== Protein sidekick-1 (Sdk1) in Mus musculus ==

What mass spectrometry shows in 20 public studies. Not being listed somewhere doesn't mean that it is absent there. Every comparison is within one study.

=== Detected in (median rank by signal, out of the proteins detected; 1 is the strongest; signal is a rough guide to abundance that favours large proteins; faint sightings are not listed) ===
  blood plasma — no. 870 of 2400 (1 study)
  lens fiber cells — no. 1400 of 2400 (1 study)
  GT1-7 cells — no. 1900 of 4200 (1 study)
  mini-oocytes — no. 2800 of 6000 (1 study)
  podocytes — no. 3100 of 7400 (1 study)
  blood myeloid cells — no. 3000 of 6000 (1 study)
  colon — no. 4100 of 9400 (2 studies, 3300 to 5000)
  cortical neurons — no. 4100 of 8600 (1 study)
  sciatic nerve — no. 3700 of 6800 (2 studies, 3600 to 3800)
  testis — no. 4900 of 9600 (2 studies, 3900 to 5900)
  retina — no. 5000 of 7700 (1 study)
  lung — no. 6000 of 9700 (1 study)

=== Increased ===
  bleomycin-induced fibrosis at day 28 vs healthy day 0 — lung tissue of mice — 1.7-fold (n=4)
  zygotene vs leptotene spermatocytes — sorted male germ cells from mouse testis — 6.6-fold (n=3)

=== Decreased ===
  Ndufs4 knockout vs non-targeting control — allograft tumors of mouse melanoma cells grown in C57BL/6 mice — 11-fold (n=4)
  early pachytene vs zygotene spermatocytes — sorted male germ cells from mouse testis — 1.8-fold (n=3)

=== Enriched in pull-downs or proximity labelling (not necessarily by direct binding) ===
  anti-GR pull-down vs IgG pull-down, in wild-type cells — anti-GR ChIP pull-downs from mouse embryonic fibroblasts — quantified only in wild-type GR (n=3)
  BIN1 isoform 1-TurboID vs cytosolic TurboID proximity labeling — streptavidin pull-downs of TurboID-biotinylated proteins from hippocampus-cortex of adult C57BL/6J mice expressing TurboID in neurons after 5 days of biotin in drinking water — 2.2-fold (n=9)

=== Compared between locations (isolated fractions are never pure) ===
  GFP-positive interneurons vs GFP-negative cells, both sham — Mus musculus — 4.1-fold higher (n=6)